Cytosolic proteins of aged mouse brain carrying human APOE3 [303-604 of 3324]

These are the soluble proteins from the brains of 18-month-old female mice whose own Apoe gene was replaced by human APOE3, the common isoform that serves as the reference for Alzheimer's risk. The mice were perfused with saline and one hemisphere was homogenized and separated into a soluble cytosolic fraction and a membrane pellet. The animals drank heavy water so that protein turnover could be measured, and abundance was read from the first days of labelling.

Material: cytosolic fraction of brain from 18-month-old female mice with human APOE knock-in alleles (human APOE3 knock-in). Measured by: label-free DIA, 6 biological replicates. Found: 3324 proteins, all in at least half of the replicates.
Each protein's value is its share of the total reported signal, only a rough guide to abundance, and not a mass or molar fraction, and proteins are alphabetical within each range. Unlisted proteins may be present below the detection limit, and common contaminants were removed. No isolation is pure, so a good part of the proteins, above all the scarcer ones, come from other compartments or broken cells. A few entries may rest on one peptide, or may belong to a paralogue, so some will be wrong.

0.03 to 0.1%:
gene	protein id	description
Aak1	Q3UHJ0	AP2-associated protein kinase 1
Aars1	Q8BGQ7	Alanine--tRNA ligase, cytoplasmic
Acaa2	Q8BWT1	3-ketoacyl-CoA thiolase, mitochondrial
Acly	Q91V92	ATP-citrate synthase
Acot9	Q9R0X4	Acyl-coenzyme A thioesterase 9, mitochondrial
Actr1a	P61164	Alpha-centractin
Actr1b	Q8R5C5	Beta-centractin
Actr3	Q99JY9	Actin-related protein 3
Actr3b	Q641P0	Actin-related protein 3B
Acyp1	P56376	Acylphosphatase-1
Ahcy	P50247	Adenosylhomocysteinase
Ahsa1	Q8BK64	Activator of 90 kDa heat shock protein ATPase homolog 1
Aldh1a1	P24549	Aldehyde dehydrogenase 1A1
Aldh2	P47738	Aldehyde dehydrogenase, mitochondrial
Aldh5a1	Q8BWF0	Succinate-semialdehyde dehydrogenase, mitochondrial
Aldh6a1	Q9EQ20	Methylmalonate-semialdehyde/malonate-semialdehyde dehydrogenase [acylating], mitochondrial
Ank2	Q8C8R3	Ankyrin-2
Anp32a	O35381	Acidic leucine-rich nuclear phosphoprotein 32 family member A
Arpc3	Q9JM76	Actin-related protein 2/3 complex subunit 3
Arpc5	Q9CPW4	Actin-related protein 2/3 complex subunit 5
Arrb1	Q8BWG8	Beta-arrestin-1
Atp1b2	P14231	Sodium/potassium-transporting ATPase subunit beta-2
Atp6v1b1	Q91YH6	V-type proton ATPase subunit B, kidney isoform
Atp6v1c1	Q9Z1G3	V-type proton ATPase subunit C 1
Atp6v1d	P57746	V-type proton ATPase subunit D
Basp1	Q91XV3	Brain acid soluble protein 1
Cadps	Q80TJ1	Calcium-dependent secretion activator 1
Cadps2	Q8BYR5	Calcium-dependent secretion activator 2
Camk2b	P28652	Calcium/calmodulin-dependent protein kinase type II subunit beta
Camkv	Q3UHL1	CaM kinase-like vesicle-associated protein
Cap1	P40124	Adenylyl cyclase-associated protein 1
Cap2	Q9CYT6	Adenylyl cyclase-associated protein 2
Capzb	P47757	F-actin-capping protein subunit beta
Cct2	P80314	T-complex protein 1 subunit beta
Cct4	P80315	T-complex protein 1 subunit delta
Cct5	P80316	T-complex protein 1 subunit epsilon
Cct8	P42932	T-complex protein 1 subunit theta
Cdk5	P49615	Cyclin-dependent kinase 5
Ckap5	A2AGT5	Cytoskeleton-associated protein 5
Clta	O08585	Clathrin light chain A
Coro1a	O89053	Coronin-1A
Cotl1	Q9CQI6	Coactosin-like protein
Ctsd	P18242	Cathepsin D
Cuta	Q9CQ89	Protein CutA
Dars1	Q922B2	Aspartate--tRNA ligase, cytoplasmic
Dctn2	Q99KJ8	Dynactin subunit 2
Dhdh	Q9DBB8	Trans-1,2-dihydrobenzene-1,2-diol dehydrogenase
Diras2	Q5PR73	GTP-binding protein Di-Ras2
Dlat	Q8BMF4	Dihydrolipoyllysine-residue acetyltransferase component of pyruvate dehydrogenase complex, mitochondrial
Dld	O08749	Dihydrolipoyl dehydrogenase, mitochondrial
Dpysl5	Q9EQF6	Dihydropyrimidinase-related protein 5
Dynll2	Q9D0M5	Dynein light chain 2, cytoplasmic
Eef1b	O70251	Elongation factor 1-beta
Eef1d	P57776	Elongation factor 1-delta
Eif4a2	P10630	Eukaryotic initiation factor 4A-II
Epdr1	Q99M71	Mammalian ependymin-related protein 1
Epn1	Q80VP1	Epsin-1
Etfa	Q99LC5	Electron transfer flavoprotein subunit alpha, mitochondrial
Fabp7	P51880	Fatty acid-binding protein, brain
Fah	P35505	Fumarylacetoacetase
Fasn	P19096	Fatty acid synthase
Fau	P62862	Ubiquitin-like FUBI-ribosomal protein eS30 fusion protein
Fth1	P09528	Ferritin heavy chain
Gars1	Q9CZD3	Glycine--tRNA ligase
Get3	O54984	ATPase GET3
Glod4	Q9CPV4	Glyoxalase domain-containing protein 4
Glrx	Q9QUH0	Glutaredoxin-1
Gls	D3Z7P3	Glutaminase kidney isoform, mitochondrial
Gnai1	B2RSH2	Guanine nucleotide-binding protein G(i) subunit alpha-1
Gnb2	P62880	Guanine nucleotide-binding protein G(I)/G(S)/G(T) subunit beta-2
Gpd1	P13707	Glycerol-3-phosphate dehydrogenase [NAD(+)], cytoplasmic
Gsr	P47791	Glutathione reductase, mitochondrial
Gsta4	P24472	Glutathione S-transferase A4
Gsto1	O09131	Glutathione S-transferase omega-1
H2bc7	P10853	Histone H2B type 1-F/J/L
Hadh	Q61425	Hydroxyacyl-coenzyme A dehydrogenase, mitochondrial
Hdhd2	Q3UGR5	Haloacid dehalogenase-like hydrolase domain-containing protein 2
Hmox2	O70252	Heme oxygenase 2
Hnrnpa2b1	O88569	Heterogeneous nuclear ribonucleoproteins A2/B1
Hnrnpd	Q60668	Heterogeneous nuclear ribonucleoprotein D0
Hnrnpu	Q8VEK3	Heterogeneous nuclear ribonucleoprotein U
Hspa2	P17156	Heat shock-related 70 kDa protein 2
Hspa5	P20029	Endoplasmic reticulum chaperone BiP
Hspa9	P38647	Stress-70 protein, mitochondrial
Hsph1	Q61699	Heat shock protein 105 kDa
Idh1	O88844	Isocitrate dehydrogenase [NADP] cytoplasmic
Idh2	P54071	Isocitrate dehydrogenase [NADP], mitochondrial
Lap3	Q9CPY7	Cytosol aminopeptidase
Lgalsl	Q8VED9	Galectin-related protein
Map1lc3a	Q91VR7	Microtubule-associated protein 1 light chain 3 alpha
Map1lc3b	Q9CQV6	Microtubule-associated protein 1 light chain 3 beta
Map2k1	P31938	Dual specificity mitogen-activated protein kinase kinase 1
Mapk1	P63085	Mitogen-activated protein kinase 1
Mapk3	Q63844	Mitogen-activated protein kinase 3
Mapre2	Q8R001	Microtubule-associated protein RP/EB family member 2
Mapre3	Q6PER3	Microtubule-associated protein RP/EB family member 3
Mtpn	P62774	Myotrophin
Napa	Q9DB05	Alpha-soluble NSF attachment protein
Napg	Q9CWZ7	Gamma-soluble NSF attachment protein
Npm1	Q61937	Nucleophosmin
Nptn	P97300	Neuroplastin
Nsfl1c	Q9CZ44	NSFL1 cofactor p47
Nt5c	Q9JM14	5'(3')-deoxyribonucleotidase, cytosolic type
Ogdh	Q60597	2-oxoglutarate dehydrogenase complex component E1
Omg	Q63912	Oligodendrocyte-myelin glycoprotein
Oxct1	Q9D0K2	Succinyl-CoA:3-ketoacid coenzyme A transferase 1, mitochondrial
Pacsin1	Q61644	Protein kinase C and casein kinase substrate in neurons protein 1
Pafah1b1	P63005	Platelet-activating factor acetylhydrolase IB subunit beta
Pafah1b3	Q61205	Platelet-activating factor acetylhydrolase IB subunit alpha1
Pc	Q05920	Pyruvate carboxylase, mitochondrial
Pcbp1	P60335	Poly(rC)-binding protein 1
Pde1b	Q01065	Dual specificity calcium/calmodulin-dependent 3',5'-cyclic nucleotide phosphodiesterase 1B
Pdia3	P27773	Protein disulfide-isomerase A3
Pfkl	P12382	ATP-dependent 6-phosphofructokinase, liver type
Pgd	Q9DCD0	6-phosphogluconate dehydrogenase, decarboxylating
Pgls	Q9CQ60	6-phosphogluconolactonase
Pgm1	Q9D0F9	Phosphoglucomutase-1
Pgm2l1	Q8CAA7	Glucose 1,6-bisphosphate synthase
Phf24	Q80TL4	PHD finger protein 24
Phyhip	Q8K0S0	Phytanoyl-CoA hydroxylase-interacting protein
Pip5k1c	O70161	Phosphatidylinositol 4-phosphate 5-kinase type-1 gamma
Ppid	Q9CR16	Peptidyl-prolyl cis-trans isomerase D
Ppp1ca	P62137	Serine/threonine-protein phosphatase PP1-alpha catalytic subunit
Ppp1r1b	Q60829	Protein phosphatase 1 regulatory subunit 1B
Ppp3cb	P48453	Serine/threonine-protein phosphatase 2B catalytic subunit beta isoform
Prepl	Q8C167	Prolyl endopeptidase-like
Prkar2b	P31324	cAMP-dependent protein kinase type II-beta regulatory subunit
Psma1	Q9R1P4	Proteasome subunit alpha type-1
Psma6	Q9QUM9	Proteasome subunit alpha type-6
Psma7	Q9Z2U0	Proteasome subunit alpha type-7
Psmb6	Q60692	Proteasome subunit beta type-6
Ptms	Q9D0J8	Parathymosin
Ptpa	P58389	Serine/threonine-protein phosphatase 2A activator
Rab17	P35292	Ras-related protein Rab-17
Rab6a	P35279	Ras-related protein Rab-6A
Rab7a	P51150	Ras-related protein Rab-7a
Rack1	P68040	Small ribosomal subunit protein RACK1
Ran	P62827	GTP-binding nuclear protein Ran
Rap1gds1	E9Q912	Rap1 GTPase-GDP dissociation stimulator 1
Rpl11	Q9CXW4	Large ribosomal subunit protein uL5
Rpl18	P35980	Large ribosomal subunit protein eL18
Rpl26	P61255	Large ribosomal subunit protein uL24
Rpl27	P61358	Large ribosomal subunit protein eL27
Rpl31	P62900	Large ribosomal subunit protein eL31
Rpl6	P47911	Large ribosomal subunit protein eL6
Rplp2	P99027	Large ribosomal subunit protein P2
Rps13	P62301	Small ribosomal subunit protein uS15
Rps14	P62264	Small ribosomal subunit protein uS11
Rps3	P62908	Small ribosomal subunit protein uS3
Rps6	P62754	Small ribosomal subunit protein eS6
Rps9	Q6ZWN5	Small ribosomal subunit protein uS4
RTRAF	Q9CQE8	RNA transcription, translation and transport factor protein
Rufy3	Q9D394	Protein RUFY3
Sar1a	P36536	Small COPII coat GTPase SAR1A
Sars1	P26638	Serine--tRNA ligase, cytoplasmic
Scrn1	Q9CZC8	Secernin-1
Sdha	Q8K2B3	Succinate dehydrogenase [ubiquinone] flavoprotein subunit, mitochondrial
Selenbp1	P17563	Methanethiol oxidase
Septin4	P28661	Septin-4
Septin5	Q9Z2Q6	Septin-5
Septin6	Q9R1T4	Septin-6
Serpina1d	Q00897	Alpha-1-antitrypsin 1-4
Sh3glb2	Q8R3V5	Endophilin-B2
Slc17a7	Q3TXX4	Vesicular glutamate transporter 1
Slc25a3	Q8VEM8	Solute carrier family 25 member 3
Slc30a3	P97441	Probable proton-coupled zinc antiporter SLC30A3
Snap25	P60879	Synaptosomal-associated protein 25
Snx12	O70493	Sorting nexin-12
Sptbn1	Q62261	Spectrin beta chain, non-erythrocytic 1
Srm	Q64674	Spermidine synthase
Sucla2	Q9Z2I9	Succinate--CoA ligase [ADP-forming] subunit beta, mitochondrial
Taldo1	Q93092	Transaldolase
Tcp1	P11983	T-complex protein 1 subunit alpha
Tollip	Q9QZ06	Toll-interacting protein
Tst	P52196	Thiosulfate sulfurtransferase
Tubal3	Q3UX10	Tubulin alpha chain-like 3
Tubb1	A2AQ07	Tubulin beta-1 chain
Tubb2b	Q9CWF2	Tubulin beta-2B chain
Tufm	Q8BFR5	Elongation factor Tu, mitochondrial
Txnl1	Q8CDN6	Thioredoxin-like protein 1
Uba1y	P31254	Ubiquitin-like modifier-activating enzyme 1 Y
Ube2o	Q6ZPJ3	(E3-independent) E2 ubiquitin-conjugating enzyme UBE2O
Usp14	Q9JMA1	Ubiquitin carboxyl-terminal hydrolase 14
Vamp2	P63044	Vesicle-associated membrane protein 2
Vps35	Q9EQH3	Vacuolar protein sorting-associated protein 35
Wars1	P32921	Tryptophan--tRNA ligase, cytoplasmic

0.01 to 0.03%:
gene	accession	name
Acadl	P51174	Long-chain specific acyl-CoA dehydrogenase, mitochondrial
Acat1	Q8QZT1	Acetyl-CoA acetyltransferase, mitochondrial
Aco1	P28271	Cytoplasmic aconitate hydratase
Acsf2	Q8VCW8	Medium-chain acyl-CoA ligase ACSF2, mitochondrial
Add1	Q9QYC0	Alpha-adducin
Ahcyl1	Q80SW1	S-adenosylhomocysteine hydrolase-like protein 1
Aldh7a1	Q9DBF1	Alpha-aminoadipic semialdehyde dehydrogenase
Anxa11	P97384	Annexin A11
Ap1b1	O35643	AP-1 complex subunit beta-1
Apoa1	Q00623	Apolipoprotein A-I
Arhgap1	Q5FWK3	Rho GTPase-activating protein 1
Aspa	Q8R3P0	Aspartoacylase
Atic	Q9CWJ9	Bifunctional purine biosynthesis protein ATIC
Atox1	O08997	Copper transport protein ATOX1
Bcat1	P24288	Branched-chain-amino-acid aminotransferase, cytosolic
Blmh	Q8R016	Bleomycin hydrolase
Blvra	Q9CY64	Biliverdin reductase A
Cab39	Q06138	Calcium-binding protein 39
Canx	P35564	Calnexin
Capns1	O88456	Calpain small subunit 1
Cct6a	P80317	T-complex protein 1 subunit zeta
Cct7	P80313	T-complex protein 1 subunit eta
Cdc42	P60766	Cell division control protein 42 homolog
Cops4	O88544	COP9 signalosome complex subunit 4
Cops6	O88545	COP9 signalosome complex subunit 6
Cops8	Q8VBV7	COP9 signalosome complex subunit 8
Coro1b	Q9WUM3	Coronin-1B
Csnk2a1	Q60737	Casein kinase II subunit alpha
Cyb5b	Q9CQX2	Cytochrome b5 type B
Cyfip2	Q5SQX6	Cytoplasmic FMR1-interacting protein 2
Dmxl2	Q8BPN8	DmX-like protein 2
Dnajc6	Q80TZ3	Auxilin
Dusp3	Q9D7X3	Dual specificity protein phosphatase 3
Dync1i1	O88485	Cytoplasmic dynein 1 intermediate chain 1
Dync1li1	Q8R1Q8	Cytoplasmic dynein 1 light intermediate chain 1
Dynlrb1	P62627	Dynein light chain roadblock-type 1
Ehd3	Q9QXY6	EH domain-containing protein 3
Endod1	Q8C522	Endonuclease domain-containing 1 protein
Enoph1	Q8BGB7	Enolase-phosphatase E1
Ezr	P26040	Ezrin
Ftl1	P29391	Ferritin light chain 1
G6pdx	Q00612	Glucose-6-phosphate 1-dehydrogenase X
Ganab	Q8BHN3	Neutral alpha-glucosidase AB
Gap43	P06837	Neuromodulin
Glrx3	Q9CQM9	Glutaredoxin-3
Gps1	Q99LD4	COP9 signalosome complex subunit 1
H4c1	P62806	Histone H4
Hagh	Q99KB8	Hydroxyacylglutathione hydrolase, mitochondrial
Has1	Q61647	Hyaluronan synthase 1
Hk2	O08528	Hexokinase-2
Hmgb1	P63158	High mobility group protein B1
Hnrnpa1	P49312	Heterogeneous nuclear ribonucleoprotein A1
Hsd17b10	O08756	3-hydroxyacyl-CoA dehydrogenase type-2
Hspa1a	Q61696	Heat shock 70 kDa protein 1A
Isyna1	Q9JHU9	Inositol-3-phosphate synthase 1
Khsrp	Q3U0V1	Far upstream element-binding protein 2
Kpnb1	P70168	Importin subunit beta-1
Lancl2	Q9JJK2	LanC-like protein 2
Mal2	Q8BI08	Protein MAL2
Map2k4	P47809	Dual specificity mitogen-activated protein kinase kinase 4
Mapk10	Q61831	Mitogen-activated protein kinase 10
Me1	P06801	NADP-dependent malic enzyme
Mtco2	P00405	Cytochrome c oxidase subunit 2
Mthfd1	Q922D8	C-1-tetrahydrofolate synthase, cytoplasmic
Myo5a	Q99104	Unconventional myosin-Va
Nap1l1	P28656	Nucleosome assembly protein 1-like 1
Napb	P28663	Beta-soluble NSF attachment protein
Nars1	Q8BP47	Asparagine--tRNA ligase, cytoplasmic
Ncl	P09405	Nucleolin
Nefh	P19246	Neurofilament heavy polypeptide
Nherf1	P70441	Na(+)/H(+) exchange regulatory cofactor NHE-RF1
Oat	P29758	Ornithine aminotransferase, mitochondrial
Osbpl1a	Q91XL9	Oxysterol-binding protein-related protein 1
Oxr1	Q4KMM3	Oxidation resistance protein 1
Pdia6	Q922R8	Protein disulfide-isomerase A6
Pea15	Q62048	Astrocytic phosphoprotein PEA-15
Pip4k2a	O70172	Phosphatidylinositol 5-phosphate 4-kinase type-2 alpha
Pip4k2b	Q80XI4	Phosphatidylinositol 5-phosphate 4-kinase type-2 beta
Pitpna	P53810	Phosphatidylinositol transfer protein alpha isoform
Plcb1	Q9Z1B3	1-phosphatidylinositol 4,5-bisphosphate phosphodiesterase beta-1
Ppme1	Q8BVQ5	Protein phosphatase methylesterase 1
Ppp1cb	P62141	Serine/threonine-protein phosphatase PP1-beta catalytic subunit
Ppp3r1	Q63810	Calcineurin subunit B type 1
Prps1	Q9D7G0	Ribose-phosphate pyrophosphokinase 1
Psma2	P49722	Proteasome subunit alpha type-2
Psma3	O70435	Proteasome subunit alpha type-3
Psmc1	P62192	26S proteasome regulatory subunit 4
Psmd14	O35593	26S proteasome non-ATPase regulatory subunit 14
Ptgds	O09114	Prostaglandin-H2 D-isomerase
Rab37	Q9JKM7	Ras-related protein Rab-37
Rad23b	P54728	UV excision repair protein RAD23 homolog B
Rpl17	Q9CPR4	Large ribosomal subunit protein uL22
Rpl4	Q9D8E6	Large ribosomal subunit protein uL4
Rps15a	P62245	Small ribosomal subunit protein uS8
Rps19	Q9CZX8	Small ribosomal subunit protein eS19
Rps28	P62858	Small ribosomal subunit protein eS28
Rps3a	P97351	Small ribosomal subunit protein eS1
Skp1	Q9WTX5	S-phase kinase-associated protein 1
Slc25a4	P48962	ADP/ATP translocase 1
Slc6a11	P31650	Sodium- and chloride-dependent GABA transporter 3
Spr	Q64105	Sepiapterin reductase
Srr	Q9QZX7	Serine racemase
St13	Q99L47	Hsc70-interacting protein
Stk39	Q9Z1W9	STE20/SPS1-related proline-alanine-rich protein kinase
Sumo2	P61957	Small ubiquitin-related modifier 2
Tom1l2	Q5SRX1	TOM1-like protein 2
Tsn	Q62348	Translin
Txnrd1	Q9JMH6	Thioredoxin reductase 1, cytoplasmic
Ube2l3	P68037	Ubiquitin-conjugating enzyme E2 L3
Ube2m	P61082	NEDD8-conjugating enzyme Ubc12
Ubqln1	Q8R317	Ubiquilin-1
Vapa	Q9WV55	Vesicle-associated membrane protein-associated protein A
Vat1	Q62465	Synaptic vesicle membrane protein VAT-1 homolog
Vdac1	Q60932	Non-selective voltage-gated ion channel VDAC1
Vps26b	Q8C0E2	Vacuolar protein sorting-associated protein 26B
Yars1	Q91WQ3	Tyrosine--tRNA ligase, cytoplasmic